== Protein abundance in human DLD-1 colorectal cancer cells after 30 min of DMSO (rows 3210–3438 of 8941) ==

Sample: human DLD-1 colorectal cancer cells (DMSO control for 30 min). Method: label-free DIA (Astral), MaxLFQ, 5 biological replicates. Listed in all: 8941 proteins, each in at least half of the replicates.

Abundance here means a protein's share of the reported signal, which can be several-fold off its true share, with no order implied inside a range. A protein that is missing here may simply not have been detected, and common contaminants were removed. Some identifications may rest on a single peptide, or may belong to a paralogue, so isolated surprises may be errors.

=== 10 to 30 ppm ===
- AACS
- AAMP
- ABHD12
- ACOT13
- ACP2
- ACSL5
- ACTR10
- ADPGK
- AGPAT5
- ALG1
- AMPD2
- ANK3
- ANKLE2
- ANKMY2
- ARHGEF2
- ARK2N
- ARL2
- ARMC10
- BABAM2
- BCAR1
- BCL2L1
- BIRC6
- C17orf75
- C1D
- C2orf49
- C5orf22
- CALB2
- CALCOCO2
- CASP8
- CCDC134
- CCDC50
- CCDC59
- CCNT1
- CCP110
- CD276
- CENPF
- CEP170
- CHMP3
- CIP2A
- CLDN3
- CLIC3
- CLPB
- COMMD4
- COQ9
- CPPED1
- CRTAP
- CTSA
- CWC22
- DCTN3
- DDAH2
- DDX3Y
- DDX51
- DFFB
- DHX36
- DNAJB12
- DNAJC19
- DPP9
- EGFR
- EI24
- EIPR1
- ELOVL1
- EPN1
- ERO1B
- ESF1
- EXOC4
- FAH
- FLAD1
- FNTA
- GAN
- GATAD2B
- GCDH
- GCHFR
- GDA
- GET4
- GK
- GLA
- GLB1L2
- GLCE
- GRHL2
- GRK2
- GSDMD
- GSTT1
- GTF3C2
- GTPBP10
- HAUS6
- HAUS7
- HAUS8
- HDHD3
- HIP1R
- HLCS
- HMOX1
- IRF2BP1
- ISCA2
- KDF1
- KIF1B
- KIF23
- LAGE3
- LARS2
- MAD1L1
- MAP3K20
- MAP4K4
- MARCHF5
- MBD3
- MEA1
- METTL16
- MGMT
- MGST2
- MLH1
- MOB4
- MPRIP
- MRPL17
- MRPL33
- MRPS17
- MRPS24
- MRPS5
- MSH2
- MT-ND1
- MTA1
- NARS2
- NCBP3
- NCOA5
- NDE1
- NDUFA12
- NDUFAF3
- NDUFC1
- NEDD4L
- NLE1
- NOL12
- NOP9
- NR2C2AP
- NUDCD3
- NUDT16L1
- NUP188
- NUP88
- OSGEP
- PALS2
- PARP14
- PDE4DIP
- PDPK1
- PELO
- PFKFB2
- PHC2
- PML
- POLD2
- POLD3
- PPFIA1
- PPHLN1
- PPP1R13L
- PRC1
- PRMT3
- PRPF39
- PSME4
- PTGR2
- PTK2
- PTPN2
- PVR
- RAB3GAP2
- RAB43
- RAB4A
- RABGAP1
- RABGGTA
- RACGAP1
- RB1
- RBBP9
- RBM34
- RBPJ
- REEP6
- RHOF
- RHOT2
- RIOX2
- RNF25
- RNF40
- RPAP1
- RPP38
- RPS6KA3
- RRAGA
- RRAS
- RRP8
- SAP30
- SCAF4
- SCPEP1
- SEPTIN10
- SEPTIN6
- SLC44A1
- SLC4A1AP
- SMARCAL1
- SMG1
- SMG9
- SMN1
- SMPD4
- SNX27
- SNX8
- SOX9
- SPATS2L
- SURF2
- TACC3
- TAP1
- TARS2
- TASOR
- TASOR2
- TFIP11
- TIMM17B
- TLN2
- TMED1
- TMEM11
- TNPO2
- TOE1
- TOMM7
- TPMT
- TRMT10A
- TSEN15
- TTC19
- TUBGCP3
- UBE4A
- URB2
- URI1
- USP19
- USP47
- USP8
- UXT
- VPS16
- VPS33A
- WNK1
- WTAP
- XPO4
- YIPF6
- ZBTB38
- ZC3H11A
- ZFP91